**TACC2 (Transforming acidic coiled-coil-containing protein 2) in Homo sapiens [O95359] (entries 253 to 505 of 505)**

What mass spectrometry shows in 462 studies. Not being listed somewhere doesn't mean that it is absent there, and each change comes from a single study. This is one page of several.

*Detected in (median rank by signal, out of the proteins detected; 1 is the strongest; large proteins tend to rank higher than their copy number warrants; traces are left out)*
SH-SY5Y cells [rank 4800 of 9400 (5 studies, 3500 to 6300)]
GAMG cells [rank 4200 of 7000 (2 studies, 3800 to 4500)]
ML-2 cells [rank 3800 of 5800 (1 study)]
aortic endothelial cells [rank 4600 of 8600 (1 study)]
pancreatic neuroendocrine neoplasm [rank 4200 of 7000 (1 study)]
MelJuSo cells [rank 4100 of 6700 (1 study)]
lentoid bodies [rank 4700 of 8700 (1 study)]
A2780 cells [rank 4300 of 7300 (1 study)]
iPSC-derived myoblasts [rank 3800 of 5700 (1 study)]
bone marrow mesenchymal stem cells [rank 4300 of 7100 (1 study)]
brain endothelial cells [rank 4700 of 8500 (1 study)]
KYSE-270 cells [rank 4600 of 8300 (1 study)]
SET-2 cells [rank 3900 of 5900 (1 study)]
midbrain organoids [rank 4000 of 6300 (1 study)]
placenta barrier model [rank 4300 of 7000 (1 study)]
neural stem cells [rank 4700 of 8400 (2 studies, 3100 to 6300)]
U2OS cells [rank 4700 of 8000 (3 studies, 4500 to 5000)]
osteoblasts [rank 4400 of 7100 (1 study)]
DAOY cells [rank 4400 of 7000 (1 study)]
synovial membrane [rank 4400 of 7000 (1 study)]
BJ-5ta cells [rank 4300 of 6400 (1 study)]
iPSC-derived cardiac cells [rank 4500 of 6800 (1 study)]
A-498 cells [rank 4700 of 7400 (1 study)]
SK-MEL-2 cells [rank 4900 of 8000 (1 study)]
T-ALL cells [rank 4700 of 7500 (1 study)]
pancreas [rank 4300 of 6200 (1 study)]
endothelial colony forming cells [rank 5000 of 8300 (1 study)]
HEK293 cells [rank 4600 of 7100 (8 studies, middle half 3200 to 5300)]
kidney tubulointerstitium [rank 4500 of 6800 (1 study)]
H1299 cells [rank 4800 of 7500 (2 studies, 4500 to 5100)]
exocrine pancreas [rank 4600 of 6700 (1 study)]
liver endothelial cells [rank 5200 of 8400 (1 study)]
liver sinusoidal endothelial cells [rank 4700 of 6800 (1 study)]
valve interstitial cells [rank 5000 of 7600 (1 study)]
cardiac endothelial cells [rank 5200 of 8400 (1 study)]
BE(2)-C cells [rank 5000 of 7400 (1 study)]
U-87 MG cells [rank 5000 of 7400 (1 study)]
NCI-H660 cells [rank 5700 of 9500 (1 study)]
foreskin fibroblasts [rank 5000 of 7200 (1 study)]
blood outgrowth endothelial cells [rank 5600 of 8300 (1 study)]
SU.86.86 cells [rank 5500 of 7900 (1 study)]

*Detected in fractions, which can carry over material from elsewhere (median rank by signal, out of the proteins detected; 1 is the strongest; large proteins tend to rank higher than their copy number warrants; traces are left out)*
seminal plasma, extracellular vesicles [rank 51 of 2200 (1 study)]
hippocampus, RIPA buffer extract [rank 140 of 4200 (1 study)]
fibroblasts, cytosol [rank 920 of 6100 (1 study)]
fibroblasts, cytosol (Homo sapiens with Murine respirovirus) [rank 970 of 5900 (1 study)]
MCF-12F cells, mitochondria [rank 580 of 2100 (1 study)]
LS1034 cells, culture medium [rank 1000 of 5700 (1 study)]
BxPC-3 cells, culture medium [rank 720 of 2600 (1 study)]

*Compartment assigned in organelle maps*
cytosol [SGBS adipocytes, iPSC-CMs]
nuclear outer membrane-endoplasmic reticulum membrane network [HEK293 cells]
cytoplasm [liver]
endoplasmic reticulum [iNeurons]

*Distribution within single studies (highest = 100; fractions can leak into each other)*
prostate cancer cell lines 100, stomach cancer cell lines 74, large intestine cancer cell lines 71, liver cancer cell lines 66, down to bone cancer cell lines 27
SK-BR-3 cells 100, HCC70 cells 37, HCC1937 cells 30, HCC1187 cells 25, down to MCF7 cells 18
HCC1937 cells 100, SUM185PE cells 80, BT-549 cells 61, MDA-MB-468 cells 55, down to HCC2157 cells 34
RPMI-8402 cells 100, COG-LL-319h cells 15, CCRF-SB cells 13, KOPN-8 cells 12, down to HPB-ALL cells 9
COR-L24 cells 100, TT cells 96, KYSE-270 cells 16, SU.86.86 cells 7
CAL-33 cells 100, Jurkat cells 41, SK-N-AS cells 34, HEK293T cells 29
adipocytes 100, white adipose tissue 78, stromal vascular fraction 48
RPE1 cells 100, HCT116 cells 83, U2OS cells 36, HEK293T cells 23
PLC/PRF/5 cells 100, HuH-1 cells 64, SNU-387 cells 41, HuH-6 cells 41, down to SNU-182 cells 6
NCI-H2030 cells 100, NCI-H1975 cells 91, SK-MEL-147 cells 46, BLM cells 40, down to SK-MEL-2 cells 12
PANC-1 cells 100, HPAC cells 31, AsPC-1 cells 23, SW1990 cells 15, down to Panc 10.05 cells 3
A549 cells 100, HepG2 cells 33, LNCaP cells 30, RKO cells 20, down to K562 cells 2
PLC/PRF/5 cells 100, HuH-1 cells 65, Huh-6 cells 41, SNU-387 cells 41, down to SNU-182 cells 6
NCI-H1437 cells culture medium 100, NCI-H1975 cells culture medium 43, NCI-H23 cells culture medium 23

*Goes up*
doxycycline-induced EWSR1-FLI1 knockdown vs untreated, in human A673 Ewing sarcoma cells with doxycycline-inducible EWSR1-FLI1 shRNA: 1.9× (n=3)
osteogenic induction for 14 days vs growth medium (day 0), mock control cells, in human ASC/TERT1 adipose-derived mesenchymal stem cells carrying an empty vector: 3.7× (n=3)
osteogenic induction for 14 days vs growth medium (day 0), control shRNA cells, in human ASC/TERT1 adipose-derived mesenchymal stem cells carrying a control shRNA vector: quantified only in shCtrl day 14 (n=3)
EBV infection (4 days) vs uninfected, in primary B cells isolated from human peripheral blood and cultured: 1.4× (n=3)
EBV infection (7 days) vs uninfected, in primary B cells isolated from human peripheral blood and cultured: 1.4× (n=3)
EBV infection (14 days) vs uninfected, in primary B cells isolated from human peripheral blood and cultured: 1.5× (n=3)
doxycycline-induced EWSR1-FLI1 knockdown vs untreated, in human CHLA-10 Ewing sarcoma cells with doxycycline-inducible EWSR1-FLI1 shRNA: 1.5× (n=3)
covalent PIN1 inhibitor CL41 vs DMSO, in cultured human cells: 1.3× (n=2)
doxycycline-induced EWSR1-FLI1 knockdown vs untreated, in human EW-1 Ewing sarcoma cells with doxycycline-inducible EWSR1-FLI1 shRNA: 2.2× (n=3)
doxycycline-induced EWSR1-ERG knockdown vs untreated, in human EW-3 Ewing sarcoma cells with doxycycline-inducible EWSR1-ERG shRNA: 1.8× (n=3)
neoplastic parenchyma vs histologically healthy acinar parenchyma, in microdissected parenchymal regions of pancreas from pancreatic ductal adenocarcinoma patients: 3.7× (n=9)
hydrocortisone (2.75 µM, 48 h) vs vehicle, in human H1944 lung adenocarcinoma cells grown after hormone deprivation: 2.2× (n=3)
ATP5F1B knockout vs wild type, in human HEK293 cells: 2.3× (n=3)
doxycycline-induced SPG7 E409Q vs uninduced (DMSO), in human HEK cells with inducible His-tagged SPG7: 1.6× (n=5)
Ngn2-induced neurons (18 days) vs hiPSCs, in human hiPSC-derived Ngn2-induced neurons vs human hiPSCs: 2.6× (n=2)
day 1 vs day 0 of neuronal differentiation, in H9 human embryonic stem cells differentiating into induced neurons by NGN2 induction: 1.4× (n=2)
day 2 vs day 0 of neuronal differentiation, in H9 human embryonic stem cells differentiating into induced neurons by NGN2 induction: 1.9× (n=2)
day 4 vs day 0 of neuronal differentiation, in H9 human embryonic stem cells differentiating into induced neurons by NGN2 induction: 1.5× (n=2)
day 6 vs day 0 of neuronal differentiation, in H9 human embryonic stem cells differentiating into induced neurons by NGN2 induction: 2.1× (n=2); this study has 3 more such comparisons
9 days of differentiation vs undifferentiated iPSCs, in human iPSC-derived NGN2-induced glial-free excitatory neurons (igNeurons) differentiated from iPSCs: 2.1× (n=3)
ATG12 knockout vs wild type, in human H9 embryonic stem cell-derived induced neurons at day 20 of differentiation: 1.5× (n=4)
day 7 of neuronal induction vs undifferentiated iPSCs, in human iPSC-derived cells carrying doxycycline-inducible NGN2, cultured feeder-free: 1.8× (n=3)
day 60 vs day 5 of maturation, wild type, in human iPSC-derived cardiomyocytes: 3.1× (n=3)
day 60 vs day 5 of maturation, cTnC D65A mutant, in human iPSC-derived cardiomyocytes: 3.6× (n=3)
passage 0 vs day 17 of differentiation, in human induced pluripotent stem cells differentiated into keratinocytes in culture: 2.2× (n=5)
day 3 of neuronal differentiation vs undifferentiated iPSCs, in human KOLF2.1J iPSCs differentiated into neurons in culture: 1.8× (n=5)
day 7 of neuronal differentiation vs undifferentiated iPSCs, in human KOLF2.1J iPSCs differentiated into neurons in culture: 2.1× (n=5)
day 10 of neuronal differentiation vs undifferentiated iPSCs, in human KOLF2.1J iPSCs differentiated into neurons in culture: 2.8× (n=5)
day 14 of neuronal differentiation vs undifferentiated iPSCs, in human KOLF2.1J iPSCs differentiated into neurons in culture: 2.6× (n=5); this study has 2 more such comparisons
day 1 vs day 0 of doxycycline-induced NGN3 differentiation, in human NGN3-inducible iPSC-derived neurons (NGN3m line) differentiated in culture: 1.8× (n=3)
day 3 vs day 0 of doxycycline-induced NGN3 differentiation, in human NGN3-inducible iPSC-derived neurons (NGN3m line) differentiated in culture: 3.4× (n=3)
day 5 vs day 0 of doxycycline-induced NGN3 differentiation, in human NGN3-inducible iPSC-derived neurons (NGN3m line) differentiated in culture: 3.9× (n=3)
day 17 of differentiation vs day 0 iPSCs, in human Ff-I01 iPSCs differentiated into hepatocyte-like cells in 2D culture: 2.3× (n=2)
day 21 of differentiation vs day 0 iPSCs, in human Ff-I01 iPSCs differentiated into hepatocyte-like cells in 2D culture: 4.1× (n=3)
chronic BRAF-inhibitor resistant vs parental, both DMSO-treated, in human K029A melanoma cells: 1.9× (n=3)
differentiation day 3 (72 h) vs proliferating myoblasts (day -1), in immortalized human KM155C25 skeletal muscle satellite cells: 1.4× (n=3)
differentiation day 4 (96 h) vs proliferating myoblasts (day -1), in immortalized human KM155C25 skeletal muscle satellite cells: 1.5× (n=3)
hepatocellular carcinoma tumor vs adjacent non-tumor tissue, in liver tissue from patients with hepatocellular carcinoma: 2.6× (n=124)
10 nM R1881 vs ethanol vehicle, in human LNCaP cells grown in charcoal-stripped serum medium: 1.7× (n=3)
compound T (48 h) vs DMSO, in human LNCaP cells: 1.6× (n=3)
doxycycline-induced expanded PABPN1 (Ala16) vs vehicle, in cytosolic fraction of human MB135 myoblasts with inducible PABPN1 Ala16: 2.1× (n=3)
doxycycline-induced EWSR1-FLI1 knockdown vs untreated, in human MHH-ES-1 Ewing sarcoma cells with doxycycline-inducible EWSR1-FLI1 shRNA: 3× (n=3)
day 10 vs day 1 of differentiation, without IGF1, in primary human myotubes differentiated in culture from skeletal muscle myoblasts in serum-free medium: 4.2× (n=4)
day 10 vs day 1 of differentiation, with IGF1, in primary human myotubes differentiated in culture from skeletal muscle myoblasts in serum-free medium: 2.7× (n=4)
day 59 duct-like organoids vs day 13 pancreatic progenitors, in pancreatic cells differentiated in vitro from human embryonic stem cell line HUES8: 2× (n=3)
palbociclib alone (enlarged) vs palbociclib plus Torin1 for 6 days, in human RPE1 cells arrested in G1 with palbociclib: 2× (n=3)
rosiglitazone vs DMSO (4 days), in in vitro differentiated human SGBS adipocytes: 2.1× (n=4)
10 µM TBBPS vs DMSO (4 days), in in vitro differentiated human SGBS adipocytes: 1.7× (n=4)
rosiglitazone vs DMSO (8 days), in in vitro differentiated human SGBS adipocytes: 2.1× (n=3)
differentiated vs undifferentiated, wild type, in human SH-SY5Y neuroblastoma cells: quantified only in Diff WT (n=3)
500 nM decitabine vs untreated, in human SKOV3-IP1 ovarian cancer cells: 1.7× (n=3)
laminar vs oscillatory shear stress, in human umbilical vein endothelial cells (HUVEC) cultured under flow or static conditions: 1.7× (n=4)

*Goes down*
22Rv1 prostate cancer cells vs benign RWPE-1 cells, both in MEM, in human 22Rv1 prostate cancer cells vs human RWPE-1 benign prostate epithelial cells: 6.4× (n=3)
actinomycin D + nutlin-3a vs untreated, in human A549 lung carcinoma cells (lysate): 7.1× (n=3)
PRDX6 knockdown vs control siRNA, in human A549 lung carcinoma cells: 1.9× (n=3)
BT-549 triple-negative breast cancer cells vs non-tumorigenic MCF-10A cells, in human BT-549 breast cancer cells vs human MCF-10A breast epithelial cells: 6.5× (n=9)
3D culture vs 2D culture, in human C3A hepatocellular carcinoma cells: 1.7× (n=3)
embryoid body differentiation vs undifferentiated stem cells, in embryoid bodies differentiated from human H9 embryonic stem cells vs human H9 embryonic stem cells: 1.4× (n=3)
toxic epidermal necrolysis vs healthy skin, in pan-cytokeratin-positive keratinocytes laser-microdissected from FFPE skin biopsies of people: 1.7× (n=5)
active eosinophilic esophagitis vs controls without active disease, in esophageal biopsies from people: 1.7× (n=15)
Barrett's esophagus vs normal esophagus, in esophageal biopsies from humans: 3× (n=5)
eosinophilic esophagitis vs healthy control, in esophageal epithelial biopsies from adults: 2.2× (n=10)
MG132 vs DMSO in cysteine-free medium, in human HEK293T cells: 1.6× (n=4)
PSTK knockout vs wild type, both treated with BSO, in human HT-1080 cells: 1.8× (n=5)
Inflachromene (5 days) vs untreated, in proliferative early-passage human IMR90 lung fibroblasts: 1.9× (n=3)
induced hepatocytes vs iPSCs, both control, in induced hepatocytes differentiated from human iPSCs in culture vs human induced pluripotent stem cells: 1.6× (n=5)
iPSC 201B7 vs parental dermal fibroblasts, in human induced pluripotent stem cells 201B7 vs human dermal fibroblasts HDF1388 in culture: 1.9× (n=3)
H1N1 (MOI 5, 5 days) vs mock infection, in human iPSC-derived (KOLF2.1J) neurons differentiated for 21 days: 1.6× (n=3)
HSV-1 (MOI 0.1, 5 days) vs mock infection, in human iPSC-derived (KOLF2.1J) neurons differentiated for 21 days: 2.2× (n=3)
HSV-1 (MOI 1, 5 days) vs mock infection, in human iPSC-derived (KOLF2.1J) neurons differentiated for 21 days: 2.7× (n=3)
LNCaP prostate cancer cells vs benign RWPE-1 cells, both in MEM, in human LNCaP prostate cancer cells vs human RWPE-1 benign prostate epithelial cells: 3.5× (n=3)
large cell neuroendocrine carcinoma vs adenocarcinoma, in early-stage non-small cell lung cancer tumours: 1.3× (n=10)
transformed M1B26 cells vs MCF10A cells, in FACS-sorted green-labelled human M1B26 cells (transformed MCF10A derivative) vs FACS-sorted red-labelled human MCF10A breast epithelial cells: 3.7× (n=5)
TGF-β1 (10 days) vs untreated, in human MCF10A cells: 2× (n=2)
long-term estrogen-deprived (LTED) vs parental, both serum-starved and unstimulated, in human MCF7 breast cancer cells: 2.1× (n=3)
tamoxifen-resistant (TAMR) vs parental, both serum-starved and unstimulated, in human MCF7 breast cancer cells: 2.9× (n=3)
long-term estrogen-deprived (LTED) cells in their own estrogen-free medium vs parental cells in normal medium, in human MCF7 breast cancer cells: 1.5× (n=3)
tamoxifen-resistant (TAMR) cells with 4-hydroxytamoxifen vs parental cells in normal medium, in human MCF7 breast cancer cells: 2.2× (n=3)
long-term estrogen deprivation vs parental regular medium, in human MCF7 breast cancer cells: 1.8× (n=3)
MDA-MB-231 triple-negative breast cancer cells vs non-tumorigenic MCF-10A cells, in human MDA-MB-231 breast cancer cells vs human MCF-10A breast epithelial cells: 2.6× (n=9)
PC3 prostate cancer cells vs benign RWPE-1 cells, both in MEM, in human PC3 prostate cancer cells vs human RWPE-1 benign prostate epithelial cells: 4× (n=3)
day 18 vs day 0 of neuronal induction, 3D culture, in human ReNcell neural stem cells differentiated into neurons: 1.5× (n=2)
differentiation for 10 days vs undifferentiated, wild type, in human SH-SY5Y neuroblastoma cells: 2× (n=3)
MVA infection (12 h) vs mock-infected (12 h), in PMA-differentiated human THP-1 macrophages: 1.4× (n=2)
MVA infection with cytosine arabinoside (12 h) vs mock-infected (12 h), in PMA-differentiated human THP-1 macrophages: 1.4× (n=2)
recipients 4 weeks after transplantation vs donors before transplantation, in urine of people in living kidney transplantation: quantified only in donor before (n=23)
aging vs control, in human WI-38 fibroblast cells: 2.1×

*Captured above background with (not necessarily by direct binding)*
N-terminally tagged ULK1 proximity labeling vs HA-miniTURBO-GFP, in miniTURBO proximity-labeling pull-downs from human cells stably expressing HA-miniTURBO constructs: 2.4× (n=3)
TurboID-PARP7 pull-down vs parental cells without TurboID, in streptavidin pull-downs of biotinylated proteins from human HAP1 cells: quantified only in TurboID-PARP7 (n=3)
TOM20-miniTurbo BioID vs CPT1A-miniTurbo BioID control, in streptavidin pull-downs of biotinylated proteins from human HCT116 cells expressing endogenous miniTurbo fusions: 2.5× (n=2)
TurboID-MCL1 pull-down vs TurboID-GFP alone, in streptavidin pull-downs from human HCT116 cells expressing TurboID-MCL1 vs streptavidin pull-downs from human HCT116 cells expressing TurboID-GFP: quantified only in MCL1 bait (n=3)
MCP-HSF1-VIRF2 pull-down vs unfused MCP pull-down, in anti-FLAG pull-downs from human HEK293T cells expressing dCas9 and a CXCR4-targeting gRNA: quantified only in HSF1-VIRF2 (n=4)
MCP-VIRF2-HSF1 pull-down vs unfused MCP pull-down, in anti-FLAG pull-downs from human HEK293T cells expressing dCas9 and a CXCR4-targeting gRNA: quantified only in VIRF2-HSF1 (n=4)
MCP-E1A-HSF1-MLLx3 pull-down vs unfused MCP pull-down, in anti-FLAG pull-downs from human HEK293T cells expressing dCas9 and a CXCR4-targeting gRNA: quantified only in E1A-HSF1-MLLx3 (n=4)
TurboID-CSN5 with biotin vs without biotin, in streptavidin pull-downs from human RPMI8226 cells expressing TurboID-CSN5: 5.5× (n=3)
MX2-TurboID fusion vs TurboID released from MX2 (T2A control), both infected with HSV-1, in streptavidin pull-downs of biotinylated proteins from human U87-MG cells expressing doxycycline-induced MX2 constructs with TurboID: quantified only in MX2 HSV-1 (n=4)
FRS2-APEX2 pull-down vs FRS2-mNeonGreen no-APEX control, in serum-free medium, in streptavidin pull-downs of biotin-phenol-labeled proteins from human UW228 medulloblastoma cells expressing FRS2 fusions: quantified only in APEX2 serum-free (n=3)

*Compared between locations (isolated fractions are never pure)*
primary adipocytes vs stromal vascular fraction, in Homo sapiens: 2.1× higher (n=7)
FOXJ1-positive vs FOXJ1-negative epithelium, in laser-microdissected epithelial cells from human fallopian tube lesions and high-grade serous carcinoma: 1.5× higher (n=25)
foreskin fibroblasts vs H9 embryonic stem cells, in Homo sapiens: 1.4× lower (n=3)
immortalized HCMEC/D3 cells vs primary HBMVEC, in Homo sapiens: 1.7× higher (n=3)
HT-29 cells vs iPSCs, in Homo sapiens: 1.5× higher (n=3)
neurites vs somata, wild-type ZNF804A, in Homo sapiens iPSC-derived cortical neurons: 2.4× higher (n=5)
ductal organoids vs exocrine tissue, in Homo sapiens: quantified only in Ductal organoids (n=2)
islets vs exocrine tissue, non-pregnant, in Homo sapiens: 1.6× higher (n=6)

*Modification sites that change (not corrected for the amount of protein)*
K2693 ubiquitylation (GlyGly on lysine) (O95359): atrial fibrillation vs sinus rhythm, in left atrial appendage tissue of patients undergoing cardiac valve surgery: 1.7× lower (n=3)
S101 phosphorylation (O95359): 10% serum (10 min) vs untreated, in human DLD-1 cells: 4.5× lower (n=4)
S124 phosphorylation (O95359): 10% serum (10 min) vs untreated, in human DLD-1 cells: 15× higher (n=4)
S1283 phosphorylation (O95359): 10% serum (10 min) vs untreated, in human HaCaT cells: 5.6× higher (n=4)
S1562 phosphorylation (O95359): 10% serum (10 min) vs untreated, in human DLD-1 cells: 3.6× higher (n=4)
S1562 phosphorylation (O95359): 10% serum (10 min) vs untreated, in human HaCaT cells: 2.6× higher (n=4)
S1562 phosphorylation (O95359): 10% serum (10 min) vs untreated, in human ML-1 cells: 2.8× higher (n=4)
S1635 phosphorylation (O95359): 10% serum (10 min) vs untreated, in human HaCaT cells: 1.6× lower (n=4)
S1796 phosphorylation (O95359): 10% serum (10 min) vs untreated, in human HaCaT cells: 7.2× lower (n=4)
S1822 phosphorylation (O95359): 10% serum (10 min) vs untreated, in human HaCaT cells: 29× lower (n=4)
S1949 phosphorylation (O95359): 2 µM rosiglitazone vs solvent control, in differentiated human SGBS adipocytes at day 12: quantified only in rosiglitazone (n=4)
S197 phosphorylation (O95359): 10% serum (10 min) vs untreated, in human HaCaT cells: 26× lower (n=4)
S2072 phosphorylation (O95359): 10% serum (10 min) vs untreated, in human HaCaT cells: 1.9× higher (n=4)
S2072 phosphorylation (O95359): advanced heart failure vs non-failing control, in left ventricle myocardium of adult humans: 1.7× lower (n=8)
S2072 phosphorylation (O95359): long-term estrogen-deprived (LTED) vs parental, both serum-starved and unstimulated, in human MCF7 breast cancer cells: 21× lower (n=3)
S2072 phosphorylation (O95359): cisplatin for 24 h vs untreated, V5 control cells, in human OVCAR5 ovarian cancer cells: 1.5× lower (n=4)
S2072 phosphorylation (O95359): trametinib pretreatment vs no inhibitor, both stimulated with BDNF for 45 min, in human SH-SY5Y neuroblastoma cells stably expressing TrkB: 2× lower (n=3)
S2072 phosphorylation (O95359): 4 days vs 0 min of differentiation, in human pluripotent stem cells differentiating into cerebral organoids: 1.4× higher (n=4)
S2072 phosphorylation (O95359): 8 days vs 0 min of differentiation, in human pluripotent stem cells differentiating into cerebral organoids: 1.6× higher (n=4)
S2072 and/or S2075 phosphorylation (O95359): 2 µM rosiglitazone vs solvent control, in differentiated human SGBS adipocytes at day 12: 3.8× higher (n=4)
S2072 and/or S2075 phosphorylation (O95359): differentiated adipocytes (solvent) vs preadipocytes, in differentiated human SGBS adipocytes at day 12 vs human SGBS preadipocytes: quantified only in solvent (n=4)
S2086 and/or S2088 phosphorylation (O95359): 2 µM rosiglitazone vs solvent control, in differentiated human SGBS adipocytes at day 12: quantified only in rosiglitazone (n=4)
S2226 phosphorylation (O95359): CT45 siRNA vs control siRNA, untreated, in human 59M ovarian cancer cells: 2.4× lower (n=4)
S2226 phosphorylation (O95359): long-term estrogen-deprived (LTED) vs parental, both serum-starved and unstimulated, in human MCF7 breast cancer cells: 9.8× lower (n=3)
S2226 phosphorylation (O95359): tamoxifen-resistant (TAMR) vs parental, both serum-starved and unstimulated, in human MCF7 breast cancer cells: 10× lower (n=3)
S2226 phosphorylation (O95359): okadaic acid vs untreated, in human retinal pigment epithelial cells: 1.6× lower (n=3)
S2226 phosphorylation (O95359): MRTX1257 (72 h) vs DMSO, in human SW837 colorectal cancer cells: 1.5× higher (n=4)
S2256 phosphorylation (O95359): vvDD-IL2 vaccinia virus infection vs mock, in human PANC-1 pancreatic carcinoma cells: 1.3× lower (n=4)
S2256 phosphorylation (O95359): DYRK1A(WT)-SFB overexpression vs parental, in human RPE-1 retinal pigment epithelial cells: 1.8× lower (n=4)
S2256 phosphorylation (O95359): kinase-dead DYRK1A(K188R)-SFB vs wild-type DYRK1A-SFB overexpression, in human RPE-1 retinal pigment epithelial cells: 2.8× higher (n=4)
S2256 phosphorylation (O95359): 4 days vs 0 min of differentiation, in human pluripotent stem cells differentiating into cerebral organoids: 1.5× lower (n=4)
S2256 phosphorylation (O95359): 8 days vs 0 min of differentiation, in human pluripotent stem cells differentiating into cerebral organoids: 1.5× lower (n=4)
S2317 phosphorylation (O95359): VEGFA (15 min) vs untreated, in human coronary artery endothelial cells in culture: 3.6× lower (n=4)
S2317 phosphorylation (O95359): bFGF (50 ng/ml, 5 min) vs PBS, both with DMSO pretreatment, in human D425 medulloblastoma cells: 1.5× lower (n=3)
S2317 phosphorylation (O95359): bFGF (50 ng/ml, 5 min) vs PBS, both with Prostetin pretreatment, in human D425 medulloblastoma cells: 1.5× lower (n=3)
S2317 phosphorylation (O95359): MRTX1257 (72 h) vs DMSO, in human NCI-H358 lung cancer cells: 1.4× higher (n=4)
S2317 phosphorylation (O95359): cisplatin for 24 h vs untreated, V5-CT45 cells, in human OVCAR5 ovarian cancer cells: 2.6× higher (n=4)
S2317 phosphorylation (O95359): brigatinib (2.5 µM, 24 h) vs untreated, in human OVCAR-8 ovarian cancer cells: 1.4× higher (n=3)
S2317 phosphorylation (O95359): DYRK1B-SFB overexpression (doxycycline, 36 h) vs DYRK1B control line, in human RPE1 epithelial cells: 1.4× lower (n=2)
S2317 phosphorylation (O95359): MRTX1257 (24 h) vs DMSO, in human SW837 colorectal cancer cells: 1.9× higher (n=4)
S2317 phosphorylation (O95359): MRTX1257 (72 h) vs DMSO, in human SW837 colorectal cancer cells: 1.9× higher (n=4)
S2317 phosphorylation (O95359): 100 nM trametinib (2 h) vs DMSO, in human WM239a melanoma cells stably transfected with empty vector: 5.4× higher (n=4)
S2317 and/or S2321 phosphorylation (O95359): 2 µM rosiglitazone vs solvent control, in differentiated human SGBS adipocytes at day 12: 4.2× higher (n=4)
S2321 phosphorylation (O95359): cisplatin for 24 h vs untreated, V5-CT45 cells, in human OVCAR5 ovarian cancer cells: 2.7× higher (n=4)
S2321 phosphorylation (O95359): trametinib (1 µM, 2 h) vs DMSO, in human WM239a melanoma cells stably expressing BRAF V600E: 2.8× lower (n=4)
S2321 phosphorylation (O95359): ETC-159 (56 h) vs vehicle, in orthotopic xenograft tumours of human HPAF-II pancreatic cancer cells in NSG mice: 1.6× higher (n=5)
S2359 phosphorylation (O95359): 10% serum (10 min) vs untreated, in human BT-474 cells: 2.8× higher (n=4)
S2359 phosphorylation (O95359): bFGF (50 ng/ml, 5 min) vs PBS, both with Prostetin pretreatment, in human D425 medulloblastoma cells: 1.3× higher (n=3)
S2359 phosphorylation (O95359): okadaic acid vs untreated, in human retinal pigment epithelial cells: 1.5× higher (n=3)
S2359 phosphorylation (O95359): 2 µM rosiglitazone vs solvent control, in differentiated human SGBS adipocytes at day 12: 17× higher (n=4)
S2359 phosphorylation (O95359): trametinib (1 µM, 2 h) vs DMSO, in human WM239a melanoma cells stably expressing BRAF V600E: 5.4× lower (n=4)
S2390 phosphorylation (O95359): USP7 inhibitor (4 h) vs untreated, in human retinal pigment epithelial cells: 1.6× lower (n=2)
S2390 phosphorylation (O95359): okadaic acid vs untreated, in human retinal pigment epithelial cells: 1.5× lower (n=3)
S2390 phosphorylation (O95359): kinase-dead DYRK1A(K188R)-SFB vs wild-type DYRK1A-SFB overexpression, in human RPE-1 retinal pigment epithelial cells: 2× higher (n=4)
S2390 phosphorylation (O95359): 4 days vs 0 min of differentiation, in human pluripotent stem cells differentiating into cerebral organoids: 1.8× lower (n=4)
S2436 phosphorylation (O95359): 10% serum (10 min) vs untreated, in human HaCaT cells: 1.6× lower (n=4)
S2512 phosphorylation (O95359): 10% serum (10 min) vs untreated, in human cardiac myocytes (HCM) in culture: 2.6× lower (n=4)
S2512 phosphorylation (O95359): Salmonella infection (30 min) vs uninfected, in human HCT116 cells: 1.8× higher (n=3)
S2512 phosphorylation (O95359): Salmonella infection (2 h) vs uninfected, in human HCT116 cells: 2.1× higher (n=3)
S2512 phosphorylation (O95359): USP7 inhibitor (2 h) vs untreated, in human retinal pigment epithelial cells: 2× higher (n=3)
S2512 phosphorylation (O95359): USP7 inhibitor (4 h) vs untreated, in human retinal pigment epithelial cells: 1.8× higher (n=2)
S2512 phosphorylation (O95359): okadaic acid vs untreated, in human retinal pigment epithelial cells: 1.8× higher (n=3)
S2512 phosphorylation (O95359): 8 days vs 0 min of differentiation, in human pluripotent stem cells differentiating into cerebral organoids: 1.9× higher (n=4)
S2512 phosphorylation (O95359): LB-100 (4 µM, 12 h) vs untreated, in human SW-480 colorectal adenocarcinoma cells: 1.8× higher (n=4)
S2534 phosphorylation (O95359): okadaic acid vs untreated, in human retinal pigment epithelial cells: 2.9× higher (n=3)
S2554 phosphorylation (O95359): vvDD-IL2 vaccinia virus infection vs mock, in human PANC-1 pancreatic carcinoma cells: 1.3× higher (n=4)
S2557 phosphorylation (O95359): 10% serum (10 min) vs untreated, in human HaCaT cells: 1.6× lower (n=4)
S2569 phosphorylation (O95359): 10% serum (10 min) vs untreated, in human cardiac myocytes (HCM) in culture: 1.6× lower (n=4)
S2569 phosphorylation (O95359): 2 µM rosiglitazone vs solvent control, in differentiated human SGBS adipocytes at day 12: 5.7× higher (n=4)
S2569 phosphorylation (O95359): differentiated adipocytes (solvent) vs preadipocytes, in differentiated human SGBS adipocytes at day 12 vs human SGBS preadipocytes: quantified only in solvent (n=4)
S712 phosphorylation (O95359): 10% serum (10 min) vs untreated, in human DLD-1 cells: 1.5× lower (n=4)
S749 phosphorylation (O95359): 10% serum (10 min) vs untreated, in human DLD-1 cells: 32× higher (n=4)
S749 phosphorylation (O95359): 10% serum (10 min) vs untreated, in human HaCaT cells: 18× higher (n=4)
S962 phosphorylation (O95359): 2 µM rosiglitazone vs solvent control, in differentiated human SGBS adipocytes at day 12: quantified only in rosiglitazone (n=4)
S97 phosphorylation (O95359): 10% serum (10 min) vs untreated, in human DLD-1 cells: 4× higher (n=4)
S97 phosphorylation (O95359): 10% serum (10 min) vs untreated, in human HaCaT cells: 7.4× higher (n=4)
T1426 phosphorylation (O95359): 10% serum (10 min) vs untreated, in human DLD-1 cells: 1.8× lower (n=4)
T2246 phosphorylation (O95359): 10% serum (10 min) vs untreated, in human HaCaT cells: 14× higher (n=4)
T2307 phosphorylation (O95359): vvDD-IL2 vaccinia virus infection vs mock, in human PANC-1 pancreatic carcinoma cells: 1.4× lower (n=4)
T2373 phosphorylation (O95359): brigatinib (2.5 µM, 1 h) vs untreated, in human OVCAR-8 ovarian cancer cells: 1.9× lower (n=3)
T2373 phosphorylation (O95359): brigatinib (2.5 µM, 24 h) vs untreated, in human OVCAR-8 ovarian cancer cells: 1.7× lower (n=3)
T2458 phosphorylation (O95359): 10% serum (10 min) vs untreated, in human ML-1 cells: 18× lower (n=4)